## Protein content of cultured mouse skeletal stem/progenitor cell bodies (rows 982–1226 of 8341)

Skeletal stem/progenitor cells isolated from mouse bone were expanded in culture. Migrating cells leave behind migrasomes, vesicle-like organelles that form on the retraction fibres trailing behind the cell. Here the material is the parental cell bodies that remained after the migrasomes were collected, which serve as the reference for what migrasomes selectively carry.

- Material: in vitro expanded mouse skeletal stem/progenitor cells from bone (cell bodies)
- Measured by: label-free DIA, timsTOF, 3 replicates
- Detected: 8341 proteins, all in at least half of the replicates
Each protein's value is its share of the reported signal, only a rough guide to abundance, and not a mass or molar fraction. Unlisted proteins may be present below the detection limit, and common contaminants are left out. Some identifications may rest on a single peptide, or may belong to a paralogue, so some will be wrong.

- Lrba – Lipopolysaccharide-responsive and beige-like anchor protein	0.019%
- Rab18 – Ras-related protein Rab-18	0.019%
- Acat1 – Acetyl-CoA acetyltransferase, mitochondrial	0.019%
- Upf1 – Regulator of nonsense transcripts 1	0.019%
- Tmem33 – Transmembrane protein 33	0.019%
- Fus – RNA-binding protein FUS	0.019%
- Trpv2 – Transient receptor potential cation channel subfamily V member 2	0.019%
- Pcmtd1 – Protein-L-isoaspartate O-methyltransferase domain-containing protein 1	0.019%
- Sec13 – Protein SEC13 homolog	0.019%
- Sf3b3 – Splicing factor 3B subunit 3	0.019%
- Epb41l3 – Band 4.1-like protein 3	0.019%
- Psmd7 – 26S proteasome non-ATPase regulatory subunit 7	0.019%
- Itga11 – Integrin alpha-11	0.019%
- Nampt – Nicotinamide phosphoribosyltransferase	0.019%
- Fh – Fumarate hydratase, mitochondrial	0.019%
- Mthfd1 – C-1-tetrahydrofolate synthase, cytoplasmic	0.019%
- Txnrd1 – Thioredoxin reductase 1, cytoplasmic	0.019%
- Mat2a – S-adenosylmethionine synthase isoform type-2	0.019%
- Lpcat2 – Lysophosphatidylcholine acyltransferase 2	0.019%
- Rab3gap2 – Rab3 GTPase-activating protein non-catalytic subunit	0.019%
- Yif1b – Protein YIF1B	0.019%
- Ndufc2 – NADH dehydrogenase [ubiquinone] 1 subunit C2	0.019%
- Acta1 – Actin, alpha skeletal muscle	0.019%
- Sqstm1 – Sequestosome-1	0.019%
- Sptlc2 – Serine palmitoyltransferase 2	0.019%
- Dsg3 – Desmoglein-3	0.018%
- Kpna3 – Importin subunit alpha-4	0.018%
- Psenen – Gamma-secretase subunit PEN-2	0.018%
- Ahcyl2 – Putative adenosylhomocysteinase 3	0.018%
- Prpf19 – Pre-mRNA-processing factor 19	0.018%
- Nap1l1 – Nucleosome assembly protein 1-like 1	0.018%
- Usp14 – Ubiquitin carboxyl-terminal hydrolase 14	0.018%
- Col5a2 – Collagen alpha-2(V) chain	0.018%
- Tsg101 – Tumor susceptibility gene 101 protein	0.018%
- Cd38 – ADP-ribosyl cyclase/cyclic ADP-ribose hydrolase 1	0.018%
- Itgal – Integrin alpha-L	0.018%
- Emb – Embigin	0.018%
- Blmh – Bleomycin hydrolase	0.018%
- Lnpep – Leucyl-cystinyl aminopeptidase	0.018%
- Map1lc3b – Microtubule-associated protein 1 light chain 3 beta	0.018%
- Arhgap1 – Rho GTPase-activating protein 1	0.018%
- Mtch2 – Mitochondrial carrier homolog 2	0.018%
- Acot7 – Cytosolic acyl coenzyme A thioester hydrolase	0.018%
- Arf4 – ADP-ribosylation factor 4	0.018%
- Dnajc11 – DnaJ homolog subfamily C member 11	0.018%
- Sucla2 – Succinate--CoA ligase [ADP-forming] subunit beta, mitochondrial	0.018%
- Sec61b – Protein transport protein Sec61 subunit beta	0.018%
- Cpne1 – Copine-1	0.018%
- Fam98b – Protein FAM98B	0.018%
- Nt5c – 5'(3')-deoxyribonucleotidase, cytosolic type	0.018%
- Cyrib – CYFIP-related Rac1 interactor B	0.018%
- C3 – Complement C3	0.018%
- Xpnpep1 – Xaa-Pro aminopeptidase 1	0.018%
- Eea1 – Early endosome antigen 1	0.018%
- Ak1 – Adenylate kinase isoenzyme 1	0.018%
- Rps27 – Small ribosomal subunit protein eS27	0.018%
- Niban1 – Protein Niban 1	0.018%
- Fbl – rRNA 2'-O-methyltransferase fibrillarin	0.018%
- Pfdn5 – Prefoldin subunit 5	0.018%
- Ints8 – Integrator complex subunit 8	0.018%
- Uqcr10 – Cytochrome b-c1 complex subunit 9	0.018%
- Puf60 – Poly(U)-binding-splicing factor PUF60	0.018%
- Etfdh – Electron transfer flavoprotein-ubiquinone oxidoreductase, mitochondrial	0.018%
- Ccn2 – CCN family member 2	0.017%
- Eif3f – Eukaryotic translation initiation factor 3 subunit F	0.017%
- Pla2g15 – Lysosomal phospholipase A and acyltransferase	0.017%
- Ctnnb1 – Catenin beta-1	0.017%
- Magoh – Protein mago nashi homolog	0.017%
- Clic4 – Chloride intracellular channel protein 4	0.017%
- Camk2d – Calcium/calmodulin-dependent protein kinase type II subunit delta	0.017%
- Xpo1 – Exportin-1	0.017%
- Prmt1 – Protein arginine N-methyltransferase 1	0.017%
- Psmb1 – Proteasome subunit beta type-1	0.017%
- Rab35 – Ras-related protein Rab-35	0.017%
- Tsn – Translin	0.017%
- Arpc5 – Actin-related protein 2/3 complex subunit 5	0.017%
- Sf3b1 – Splicing factor 3B subunit 1	0.017%
- Fam227b – Protein FAM227B	0.017%
- Nap1l4 – Nucleosome assembly protein 1-like 4	0.017%
- Atp5f1d – ATP synthase F(1) complex subunit delta, mitochondrial	0.017%
- Bnip3l – BCL2/adenovirus E1B 19 kDa protein-interacting protein 3-like	0.017%
- Rcc2 – Protein RCC2	0.017%
- Yars1 – Tyrosine--tRNA ligase, cytoplasmic	0.017%
- Fkbp11 – Peptidyl-prolyl cis-trans isomerase FKBP11	0.017%
- Myadm – Myeloid-associated differentiation marker	0.017%
- Eif3i – Eukaryotic translation initiation factor 3 subunit I	0.017%
- Tnc – Tenascin	0.017%
- Slc7a2 – Cationic amino acid transporter 2	0.017%
- Ide – Insulin-degrading enzyme	0.017%
- Nmt1 – Glycylpeptide N-tetradecanoyltransferase 1	0.017%
- Adrm1 – Proteasomal ubiquitin receptor ADRM1	0.017%
- Atp6v0d2 – V-type proton ATPase subunit d 2	0.017%
- Stx4 – Syntaxin-4	0.017%
- Prdx4 – Peroxiredoxin-4	0.017%
- Ap1g1 – AP-1 complex subunit gamma-1	0.017%
- Csde1 – Cold shock domain-containing protein E1	0.017%
- Vkorc1 – Vitamin K epoxide reductase complex subunit 1	0.017%
- Pgm2l1 – Glucose 1,6-bisphosphate synthase	0.017%
- Man2a1 – Alpha-mannosidase 2	0.017%
- Itgb3 – Integrin beta-3	0.017%
- Rex1bd – Required for excision 1-B domain-containing protein	0.017%
- Agpat4 – 1-acyl-sn-glycerol-3-phosphate acyltransferase delta	0.017%
- Timm50 – Mitochondrial import inner membrane translocase subunit TIM50	0.017%
- Pfdn2 – Prefoldin subunit 2	0.017%
- Aprt – Adenine phosphoribosyltransferase	0.017%
- Psma7 – Proteasome subunit alpha type-7	0.017%
- Ddx5 – Probable ATP-dependent RNA helicase DDX5	0.016%
- Pdlim4 – PDZ and LIM domain protein 4	0.016%
- Csk – Tyrosine-protein kinase CSK	0.016%
- Tnpo1 – Transportin-1	0.016%
- Pmpcb – Mitochondrial-processing peptidase subunit beta	0.016%
- Ptges – Prostaglandin E synthase	0.016%
- Nsfl1c – NSFL1 cofactor p47	0.016%
- Swap70 – Switch-associated protein 70	0.016%
- Nucb2 – Nucleobindin-2	0.016%
- Npc2 – NPC intracellular cholesterol transporter 2	0.016%
- Lamtor3 – Ragulator complex protein LAMTOR3	0.016%
- Eif1 – Eukaryotic translation initiation factor 1	0.016%
- Samsn1 – SAM domain-containing protein SAMSN-1	0.016%
- Sec61a1 – Protein transport protein Sec61 subunit alpha isoform 1	0.016%
- Atp2b1 – Plasma membrane calcium-transporting ATPase 1	0.016%
- Plekho2 – Pleckstrin homology domain-containing family O member 2	0.016%
- Kif15 – Kinesin-like protein KIF15	0.016%
- Dnajc10 – DnaJ homolog subfamily C member 10	0.016%
- Ezr – Ezrin	0.016%
- Psmc3 – 26S proteasome regulatory subunit 6A	0.016%
- Glod4 – Glyoxalase domain-containing protein 4	0.016%
- Pak2 – Serine/threonine-protein kinase PAK 2	0.016%
- Eprs1 – Bifunctional glutamate/proline--tRNA ligase	0.016%
- Aldh9a1 – 4-trimethylaminobutyraldehyde dehydrogenase	0.016%
- Ranbp2 – E3 SUMO-protein ligase RanBP2	0.016%
- Mob4 – MOB-like protein phocein	0.016%
- Samm50 – Sorting and assembly machinery component 50 homolog	0.016%
- Stat3 – Signal transducer and activator of transcription 3	0.016%
- Usp9x – Ubiquitin carboxyl-terminal hydrolase 9X	0.016%
- Bpnt2 – Golgi-resident adenosine 3',5'-bisphosphate 3'-phosphatase	0.016%
- Tra2b – Transformer-2 protein homolog beta	0.016%
- Eef1e1 – Eukaryotic translation elongation factor 1 epsilon-1	0.016%
- Otub1 – Ubiquitin thioesterase OTUB1	0.016%
- Rab33b – Ras-related protein Rab-33B	0.016%
- Elob – Elongin-B	0.016%
- Ifih1 – Interferon-induced helicase C domain-containing protein 1	0.016%
- Eif4h – Eukaryotic translation initiation factor 4H	0.016%
- Rigi – Antiviral innate immune response receptor RIG-I	0.016%
- Ppt1 – Palmitoyl-protein thioesterase 1	0.016%
- mt-Nd3 – NADH-ubiquinone oxidoreductase chain 3	0.016%
- Me1 – NADP-dependent malic enzyme	0.016%
- Gart – Trifunctional purine biosynthetic protein adenosine-3	0.016%
- Lrrc47 – Leucine-rich repeat-containing protein 47	0.016%
- Emc6 – ER membrane protein complex subunit 6	0.016%
- Igf2r – Cation-independent mannose-6-phosphate receptor	0.016%
- Uqcrh – Cytochrome b-c1 complex subunit 6, mitochondrial	0.016%
- Atp6v1d – V-type proton ATPase subunit D	0.016%
- Caprin1 – Caprin-1	0.016%
- Nptn – Neuroplastin	0.016%
- Flii – Protein flightless-1 homolog	0.016%
- Gatd3 – Glutamine amidotransferase-like class 1 domain-containing protein 3, mitochondrial	0.016%
- Ncf1 – Neutrophil cytosol factor 1	0.016%
- Srsf4 – Serine/arginine-rich splicing factor 4	0.015%
- Pafah1b1 – Platelet-activating factor acetylhydrolase IB subunit beta	0.015%
- Cops2 – COP9 signalosome complex subunit 2	0.015%
- Sfxn1 – Sideroflexin-1	0.015%
- Haus5 – HAUS augmin-like complex subunit 5	0.015%
- Dglucy – D-glutamate cyclase, mitochondrial	0.015%
- Hoatz – Cilia- and flagella-associated protein HOATZ	0.015%
- Q91V76 – Ester hydrolase C11orf54 homolog	0.015%
- Edc4 – Enhancer of mRNA-decapping protein 4	0.015%
- Soat1 – Sterol O-acyltransferase 1	0.015%
- Tgfb1i1 – Transforming growth factor beta-1-induced transcript 1 protein	0.015%
- Ctss – Cathepsin S	0.015%
- Gbp3 – Guanylate-binding protein 3	0.015%
- Txndc12 – Thioredoxin domain-containing protein 12	0.015%
- Hk3 – Hexokinase-3	0.015%
- Arg2 – Arginase-2, mitochondrial	0.015%
- Hsd17b11 – Estradiol 17-beta-dehydrogenase 11	0.015%
- Tgtp2/Tgtp1 – T-cell-specific guanine nucleotide triphosphate-binding protein 2	0.015%
- Rpl24 – Large ribosomal subunit protein eL24	0.015%
- Dclk1 – Serine/threonine-protein kinase DCLK1	0.015%
- Aifm1 – Apoptosis-inducing factor 1, mitochondrial	0.015%
- Ncln – BOS complex subunit NCLN	0.015%
- Lamtor1 – Ragulator complex protein LAMTOR1	0.015%
- Ckap5 – Cytoskeleton-associated protein 5	0.015%
- Chchd3 – MICOS complex subunit Mic19	0.015%
- Ube2m – NEDD8-conjugating enzyme Ubc12	0.015%
- Hmgb2 – High mobility group protein B2	0.015%
- Sirpa – Tyrosine-protein phosphatase non-receptor type substrate 1	0.015%
- Pf4 – Platelet factor 4	0.015%
- Akr1c13 – Aldo-keto reductase family 1 member C13	0.015%
- Suclg2 – Succinate--CoA ligase [GDP-forming] subunit beta, mitochondrial	0.015%
- Psma5 – Proteasome subunit alpha type-5	0.015%
- Stx12 – Syntaxin-12	0.015%
- Brk1 – Protein BRICK1	0.015%
- Sptlc1 – Serine palmitoyltransferase 1	0.015%
- Psmc1 – 26S proteasome regulatory subunit 4	0.015%
- Eno2 – Gamma-enolase	0.015%
- Hnrnph2 – Heterogeneous nuclear ribonucleoprotein H2	0.015%
- Dhx15 – ATP-dependent RNA helicase DHX15	0.015%
- Rnf185 – E3 ubiquitin-protein ligase RNF185	0.015%
- Dhcr24 – Delta(24)-sterol reductase	0.015%
- Ccdc30 – Coiled-coil domain-containing protein 30	0.015%
- Enah – Protein enabled homolog	0.015%
- Rap1gds1 – Rap1 GTPase-GDP dissociation stimulator 1	0.015%
- Anks1a – Ankyrin repeat and SAM domain-containing protein 1A	0.015%
- Ddx19a – ATP-dependent RNA helicase DDX19A	0.015%
- Lbr – Delta(14)-sterol reductase LBR	0.015%
- Marcks – Myristoylated alanine-rich C-kinase substrate	0.015%
- Ndufb9 – NADH dehydrogenase [ubiquinone] 1 beta subcomplex subunit 9	0.015%
- Echs1 – Enoyl-CoA hydratase, mitochondrial	0.015%
- Tbcb – Tubulin-folding cofactor B	0.015%
- Tmem258 – Dolichyl-diphosphooligosaccharide--protein glycosyltransferase subunit TMEM258	0.015%
- Mcts1 – Malignant T-cell-amplified sequence 1	0.015%
- Ppp1cc – Serine/threonine-protein phosphatase PP1-gamma catalytic subunit	0.015%
- Pfkfb1 – 6-phosphofructo-2-kinase/fructose-2,6-bisphosphatase 1	0.015%
- Stxbp3 – Syntaxin-binding protein 3	0.015%
- Ndufv2 – NADH dehydrogenase [ubiquinone] flavoprotein 2, mitochondrial	0.015%
- Pex14 – Peroxisomal membrane protein PEX14	0.015%
- Tmed4 – Transmembrane emp24 domain-containing protein 4	0.015%
- Ctsl – Procathepsin L	0.014%
- Dnm1l – Dynamin-1-like protein	0.014%
- Raly – RNA-binding protein Raly	0.014%
- Msto1 – Protein misato homolog 1	0.014%
- Map1s – Microtubule-associated protein 1S	0.014%
- Slc35b2 – Adenosine 3'-phospho 5'-phosphosulfate transporter 1	0.014%
- Nes – Nestin	0.014%
- Ppp1r12a – Protein phosphatase 1 regulatory subunit 12A	0.014%
- Chil3 – Chitinase-like protein 3	0.014%
- Plaa – Phospholipase A-2-activating protein	0.014%
- Gspt2 – Eukaryotic peptide chain release factor GTP-binding subunit ERF3B	0.014%
- Msl1 – Male-specific lethal 1 homolog	0.014%
- Tomm22 – Mitochondrial import receptor subunit TOM22 homolog	0.014%
- Rap2b – Ras-related protein Rap-2b	0.014%
- Pigt – GPI-anchor transamidase component PIGT	0.014%
- Eif3k – Eukaryotic translation initiation factor 3 subunit K	0.014%
- Rab8a – Ras-related protein Rab-8A	0.014%
- Qdpr – Dihydropteridine reductase	0.014%
- Nadk – NAD kinase	0.014%
- Brox – BRO1 domain-containing protein BROX	0.014%
- Snrpd1 – Small nuclear ribonucleoprotein Sm D1	0.014%
- Hck – Tyrosine-protein kinase HCK	0.014%
- Sun2 – SUN domain-containing protein 2	0.014%
- Eif5b – Eukaryotic translation initiation factor 5B	0.014%
- Gak – Cyclin-G-associated kinase	0.014%
- Sae1 – SUMO-activating enzyme subunit 1	0.014%
- Snrnp200 – U5 small nuclear ribonucleoprotein 200 kDa helicase	0.014%
- Cad – Multifunctional protein CAD	0.014%